Rattus norvegicus Pcif1 (Phosphorylated CTD interacting factor 1)

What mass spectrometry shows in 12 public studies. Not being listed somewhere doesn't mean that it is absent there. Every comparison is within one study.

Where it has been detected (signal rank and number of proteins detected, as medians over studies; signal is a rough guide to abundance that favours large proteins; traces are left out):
- PC12 cells  no. 50 of 3900 (1 study)
- spinal cord  no. 2600 of 6700 (2 studies, 1400 to 3800)
- hippocampus  no. 3700 of 8900 (2 studies, 3200 to 4200)
- INS-1E cells  no. 4200 of 10000 (1 study)
- NR8383 cells  no. 3400 of 6000 (1 study)
- cerebellum molecular layer  no. 3200 of 5100 (1 study)
- glomerulus  no. 3700 of 6200 (1 study)
- neurointermediate lobe of pituitary  no. 4500 of 7400 (2 studies, 4200 to 4700)
- kidney tubules  no. 4100 of 5900 (1 study)

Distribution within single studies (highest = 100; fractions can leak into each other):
- fractions of INS-1E cells: cytoplasm 100, whole 61, membranes 39, nucleus 37

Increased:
- membrane-enriched fraction of rat L6 myoblast cell line differentiated into myotubes; 7-day myotubes vs undifferentiated myoblasts: 1.4-fold (n=3)

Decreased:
- spinal cord of adult Sprague-Dawley rats; cryoapplication spinal cord injury site vs intact (15 h): 1.6-fold (n=2)

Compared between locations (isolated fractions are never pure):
- Rattus norvegicus INS-1E cells; membrane fraction vs total lysate: 2-fold lower (n=3)
- Rattus norvegicus INS-1E cells; nucleus vs total lysate: 1.7-fold lower (n=3)